**Plasma metabolites of calorie-restricted versus ad libitum-fed uninfected rhesus macaques (negative mode)**

One cohort of adult rhesus macaques had its food cut to about 70% of baseline intake for four months, while an age-, sex- and weight-matched cohort ate freely. Plasma from both cohorts was taken before SIV infection and analysed by reversed-phase LC-MS in negative mode. The two groups are different animals.

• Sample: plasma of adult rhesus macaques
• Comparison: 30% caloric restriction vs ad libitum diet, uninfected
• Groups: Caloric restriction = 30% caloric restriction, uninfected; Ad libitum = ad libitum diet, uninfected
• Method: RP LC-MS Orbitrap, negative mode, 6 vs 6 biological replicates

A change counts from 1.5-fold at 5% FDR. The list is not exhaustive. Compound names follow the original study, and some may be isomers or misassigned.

Of 55 compounds compared, none was higher and 2 lower in “Caloric restriction” than in “Ad libitum”.

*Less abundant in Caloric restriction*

| metabolite | factor | consistent replicates |
| --- | --- | --- |
| Allantoin | 2x | 6/6 |
| Uric acid | 1.9x | 6/6 |

Uric acid and allantoin are both lower under caloric restriction. Allantoin is the oxidation product of uric acid, so the two are related purine end-products, and lower purine intake is one possible explanation. Because the comparison is between separate cohorts, individual variation may also contribute.